# fabH (Beta-ketoacyl-[acyl-carrier-protein] synthase III), Staphylococcus aureus

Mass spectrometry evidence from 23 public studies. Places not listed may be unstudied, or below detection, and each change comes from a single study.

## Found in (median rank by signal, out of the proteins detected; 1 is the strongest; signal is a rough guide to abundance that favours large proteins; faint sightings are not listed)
cultured cells | rank 330 of 1300 (20 studies, middle half 230 to 400)

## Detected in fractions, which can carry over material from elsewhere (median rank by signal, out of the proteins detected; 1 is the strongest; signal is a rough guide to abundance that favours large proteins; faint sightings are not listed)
cultured cells, cell surface | rank 120 of 750 (1 study)
cultured cells, culture medium | rank 250 of 1100 (2 studies, 150 to 350)

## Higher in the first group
S. aureus Newman cultured in TSB; crizotinib (0.5x MIC, 1 h) vs untreated: 1.6-fold (n=3)
S. aureus Newman cultured in TSB; crizotinib (0.5x MIC, 2 h) vs untreated: 2.4-fold (n=3)
Staphylococcus aureus USA300 JE2 strains grown in Mueller-Hinton broth; monensin-resistant mutant 2 vs susceptible parent strain: 1.3-fold (n=2)
Staphylococcus aureus USA300 JE2 strains grown in Mueller-Hinton broth; monensin-resistant mutant 4 vs susceptible parent strain: 1.4-fold (n=2)

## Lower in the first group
Staphylococcus aureus USA300 Lac (JE2) cells; 6 µM L15 (5 h) vs DMSO: 1.7-fold (n=4)
secreted proteins from Staphylococcus aureus USA300 LAC cultures grown in TSB; 16 h vs 3 h of growth: 1.8-fold (n=4)
Staphylococcus aureus USA300 JE2 cultures in BHI broth; cefazolin (16 µg/mL) vs untreated: 1.7-fold (n=3)
Staphylococcus aureus JE2 (MRSA) cultures grown on agar; growth in milk vs growth on BHI: 2.8-fold (n=5)
Staphylococcus aureus JE2 (MRSA) cultures grown on agar; growth in milk vs growth on bovine serum: 2.1-fold (n=5)

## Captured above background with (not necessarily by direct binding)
streptavidin pull-downs of desthiobiotin-clicked proteins from Staphylococcus aureus NCTC 8325 cells; MpPPyneOX probe pull-down vs DMSO control pull-down: 7.9-fold (n=3)
streptavidin pull-downs of desthiobiotin-clicked proteins from Staphylococcus aureus NCTC 8325 cells; iBynePOX probe pull-down vs DMSO control pull-down: 2.8-fold (n=3)